Mtf1 – Metal regulatory transcription factor 1, Mus musculus

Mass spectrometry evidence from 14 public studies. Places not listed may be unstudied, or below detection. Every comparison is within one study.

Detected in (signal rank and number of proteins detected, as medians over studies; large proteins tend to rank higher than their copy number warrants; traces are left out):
- round spermatids	no. 3600 of 5200 (1 study)

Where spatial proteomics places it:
- cytoplasm	liver

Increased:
- anti-CD40 + IL-4 (40 h) vs naive, in B cells purified from lymph nodes of adult C57BL/6 mice: 2.5× (n=3)
- anti-IgM + anti-CD40 + IL-4 (40 h) vs naive, in B cells purified from lymph nodes of adult C57BL/6 mice: 2.4× (n=3)
- FOXK1 overexpression vs empty vector, both activated with CD3/CD28 for 48 h, in primary CD4+ T cells from mice transduced with a Foxk1 vector vs primary CD4+ T cells from mice transduced with an empty vector: 1.5× (n=4)
- CD3/CD28 activation for 24 h vs non-stimulated, empty vector, in primary CD4+ T cells from mice transduced with an empty vector: 1.6× (n=4)
- CD3/CD28 activation for 48 h vs non-stimulated, empty vector, in primary CD4+ T cells from mice transduced with an empty vector: 2.1× (n=4)
- CD3/CD28 stimulation for 48 h vs not stimulated, Foxk1 knockout, in CD8+ T cells from wild-type mice: 1.7× (n=4)
- 6-AN/Cys@ZIF-8 (24 h) vs untreated, in mouse Hepa1-6 hepatoma cells: 2.2× (n=4)
- LPS (24 h) vs untreated, in wild type cells, in immortalized adult-derived mouse microglial (IMG) cells: 2× (n=3)
- LPS (24 h) vs untreated, in Kdm5b knockout cells, in immortalized adult-derived mouse microglial (IMG) cells: 1.9× (n=3)
- Ube2h conditional knockout (Vav1-Cre) vs wild type, in sorted blood reticulocytes of mice: 1.9× (n=3)
- Maea conditional knockout (Vav1-Cre) vs wild type, in sorted blood reticulocytes of mice: 2.4× (n=2)

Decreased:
- NHWD870 (4 mg/kg, 3 weeks) vs untreated, in testis of six-week-old male C57 mice: 1.7× (n=3)

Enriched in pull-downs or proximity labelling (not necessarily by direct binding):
- biotin-labelled p300 proximity pull-down vs no-biotin control, in streptavidin pull-downs from mouse embryonic stem cells expressing a p300 proximity-labelling fusion: quantified only in Plus biotin (n=6)

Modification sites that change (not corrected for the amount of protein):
- S304 phosphorylation (Q07243): pilocarpine-induced status epilepticus vs mock treatment, both 4 h after, diazepam given to both, in hippocampus of adult male C57BL/6N mice: 1.3× lower (n=4)
- S5 phosphorylation (Q07243): JAK2 V617F vs wild-type JAK2, both untreated, in mouse Ba/F3 pro-B cells expressing JAK2: 2× higher (n=4)
- S5 phosphorylation (Q07243): 4OHT induction of cRAF-ErT2 (2 h) vs non-induced, both with DMSO, in Erk1-knockout, Erk2-null mouse embryonic stem cells expressing analogue-sensitive Erk2 Q103A and inducible cRAF-ErT2: 2.2× higher (n=3)
- S5 phosphorylation (Q07243): 1-NM-PP1 vs DMSO pretreatment, both with 4OHT induction, in Erk1-knockout, Erk2-null mouse embryonic stem cells expressing analogue-sensitive Erk2 Q103A and inducible cRAF-ErT2: 1.8× lower (n=3)
- S5 phosphorylation (Q07243): day 3 vs day 1 after plating, Erk1 R84S, in mouse NIH3T3 cell clones stably expressing human Erk1: 2.9× higher (n=3)